# Nopp140, isoform E (Nopp140), Drosophila melanogaster [M9PFZ1]

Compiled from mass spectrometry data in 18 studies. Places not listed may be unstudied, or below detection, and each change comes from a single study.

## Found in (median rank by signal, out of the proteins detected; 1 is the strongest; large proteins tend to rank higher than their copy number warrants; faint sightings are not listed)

- S2R+ cells; #480 of 4200 (1 study)
- S2 cells; #420 of 1400 (1 study)
- S2 cells (Drosophila melanogaster with Cricket paralysis virus); #430 of 1400 (1 study)
- embryo; #660 of 1600 (1 study)
- prepupa; #1800 of 6900 (1 study)
- whole body; #1600 of 4900 (2 studies, 1600 to 1700)
- larva; #1900 of 5100 (2 studies, 1700 to 2200)
- midgut; #1400 of 2400 (1 study)
- flight muscle; #1500 of 2200 (1 study)
- head; #2400 of 5300 (3 studies, 2300 to 2600)
- testis; #3000 of 5700 (1 study)

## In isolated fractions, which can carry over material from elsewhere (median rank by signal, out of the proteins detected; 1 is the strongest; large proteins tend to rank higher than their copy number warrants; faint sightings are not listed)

- L2-4 cells, final pellet; #37 of 3300 (1 study)
- Kc167 cells, nucleus; #47 of 3600 (1 study)
- embryo, nucleus; #360 of 3600 (1 study)
- L2-4 cells, chromatin; #400 of 3400 (1 study)
- L2-4 cells, soluble nuclear extract; #480 of 3800 (1 study)
- L2-4 cells, cytoplasm; #550 of 3300 (1 study)
- L2-4 cells, membranes; #640 of 3900 (1 study)

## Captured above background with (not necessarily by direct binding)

- cytosolic V5-TurboID vs lacZ without TurboID [NeutrAvidin pull-downs of biotinylated proteins from fat body of Drosophila melanogaster larvae 6 h after wing imaginal disc ablation]: 9.7-fold (n=3)
- cytosolic V5-TurboID vs lacZ without TurboID [NeutrAvidin pull-downs of biotinylated proteins from fat body of Drosophila melanogaster larvae 0 h after wing imaginal disc ablation]: 18-fold (n=3)
- cytosolic V5-TurboID vs lacZ without TurboID [NeutrAvidin pull-downs of biotinylated proteins from fat body of non-ablated Drosophila melanogaster larvae, sampled at the 0 h time point]: 9.7-fold (n=3)
- detour:GFP pull-down vs GFP alone [anti-GFP pull-downs from Drosophila S2 cells vs anti-GFP pull-downs from Drosophila S2 cells expressing GFP]: quantified only in detour:GFP (n=3)
- double-stranded ISD vs single-stranded ISD DNA [nucleic acid affinity pull-downs from lysates of whole Drosophila melanogaster flies]: quantified only in dsISD DNA (n=3)